Homo sapiens Carotenoid-cleaving dioxygenase, mitochondrial (BCO2) [Q9BYV7]

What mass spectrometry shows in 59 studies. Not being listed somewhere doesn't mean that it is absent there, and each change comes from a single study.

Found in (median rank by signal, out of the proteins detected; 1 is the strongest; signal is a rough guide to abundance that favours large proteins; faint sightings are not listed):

  heart left ventricle: rank 1200 of 5500 (3 studies)
  right ventricle myocardium: rank 900 of 2600 (1 study)
  left atrium: rank 1300 of 5300 (1 study)
  right atrium: rank 1300 of 5200 (2 studies)
  left ventricle: rank 1500 of 5000 (3 studies, 940 to 2300)
  liver spheroids: rank 1700 of 5900 (1 study)
  hepatocytes: rank 1300 of 3500 (7 studies, 1000 to 2100)
  primary hepatocytes: rank 1600 of 5400 (2 studies, 1500 to 1700)
  liver: rank 1600 of 4800 (18 studies, middle half 1400 to 2000)
  left ventricle myocardium: rank 1300 of 2700 (2 studies, 1200 to 1400)
  left atrial appendage: rank 1300 of 2200 (1 study)
  heart: rank 1800 of 4300 (2 studies, 1700 to 2000)
  skeletal muscle: rank 1300 of 2100 (3 studies, 210 to 2100)
  interventricular septum: rank 2300 of 5400 (1 study)
  right atrial appendage: rank 2000 of 3900 (1 study)
  myocardium: rank 1700 of 2800 (1 study)
  hepatocyte spheroids: rank 1900 of 3400 (2 studies, 1800 to 1900)
  soleus muscle: rank 2100 of 3600 (1 study)
  cholangiocytes: rank 3100 of 7500 (1 study)
  metastatic pancreatic ductal adenocarcinoma tumor: rank 3200 of 7000 (1 study)
  cardiac organoids: rank 3700 of 6600 (1 study)
  adrenal gland: rank 4000 of 6300 (1 study)

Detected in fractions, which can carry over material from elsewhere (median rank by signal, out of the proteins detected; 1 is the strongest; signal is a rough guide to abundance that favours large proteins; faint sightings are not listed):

  angular gyrus, sarkosyl-insoluble fraction: rank 1100 of 4000 (1 study)

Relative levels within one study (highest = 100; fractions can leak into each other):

  hepatocytes 100, Kupffer cells 7

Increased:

  induced hepatocytes differentiated from human iPSCs in culture vs human induced pluripotent stem cells; induced hepatocytes vs iPSCs, both control: quantified only in iHep control (n=5)
  human PaTu-8902 pancreatic cancer cells; 500 nM brequinar (7 days) vs DMSO: 1.9x (n=3)

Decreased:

  differentiated polarized monolayers of human ARPE-19 cells; LPS (24 h) vs untreated: 1.3x (n=3)
  cultured human cells; covalent PIN1 inhibitor CL41 vs DMSO: 1.3x (n=2)
  left ventricular myocardial tissue of human adults; aortic valve stenosis vs mitral valve regurgitation: 1.6x (n=17)
  liver tissue from patients with hepatocellular carcinoma; hepatocellular carcinoma tumor vs adjacent non-tumor tissue: 11x (n=124)
  formalin-fixed paraffin-embedded liver tissue from patients with hepatocellular carcinoma; lymphocyte-rich hepatocellular carcinoma vs adjacent normal tissue: 2.7x (n=13)
  immune cell-depleted cell pellets (tumor, hepatocyte and stromal cells) from liver tissue of patients with hepatocellular carcinoma; hepatocellular carcinoma tumor vs adjacent non-tumorous liver: 6.2x (n=29)
  RIPA-soluble protein fraction of human liver tissue; severe alcohol-related hepatitis vs healthy liver: 3.1x (n=11)
  RIPA-soluble protein fraction of human liver tissue; alcohol-related cirrhosis vs healthy liver: 2.8x (n=11)
  human NCI-H1944 lung adenocarcinoma cells; IFN-γ (24 h) vs no IFN-γ, both with PTP4A1 siRNA: 1.3x (n=3)
  human NCI-H1944 lung adenocarcinoma cells; IFN-γ (48 h) vs no IFN-γ, both with PTP4A1 siRNA: 1.3x (n=3)
  human PaTu-8902 pancreatic cancer cells; 5 uM brequinar (7 days) vs DMSO: 1.4x (n=3)
  right ventricular myocardium of human hearts; HFrEF with right ventricular dysfunction vs non-failing donor hearts: 2.4x (n=10)

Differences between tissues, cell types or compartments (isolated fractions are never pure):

  laser-microdissected epithelial cells from human fallopian tube lesions and high-grade serous carcinoma; FOXJ1-positive vs FOXJ1-negative epithelium: 2.6x higher (n=25)
  Homo sapiens; hepatic stellate cells vs hepatocytes: quantified only in Hepatocytes (n=3)
  Homo sapiens; liver sinusoidal endothelial cells vs hepatocytes: quantified only in Hepatocytes (n=3)